== UDP-glycosyltransferase family 37 member A2 (Ugt37A2) in Drosophila melanogaster ==

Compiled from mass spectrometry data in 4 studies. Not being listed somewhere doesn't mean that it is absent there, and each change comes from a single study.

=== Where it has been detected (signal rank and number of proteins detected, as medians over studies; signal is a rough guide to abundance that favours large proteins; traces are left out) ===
* midgut | #430 of 1900 (2 studies, 420 to 430)
* larva | #780 of 5100 (2 studies, 740 to 820)
* prepupa | #1400 of 6900 (1 study)

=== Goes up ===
* POLγ exonuclease-deficient mtDNA mutator vs tamas wild-type control, in fat body of third instar Drosophila melanogaster larvae: 1.9-fold (n=4)
* heterozygous dilp1 mutation vs mtDNA mutator alone, in whole third instar Drosophila melanogaster larvae: 2.2-fold (n=4)
* Lsp2 knockdown vs control, in Drosophila melanogaster prepupae: 3-fold (n=6)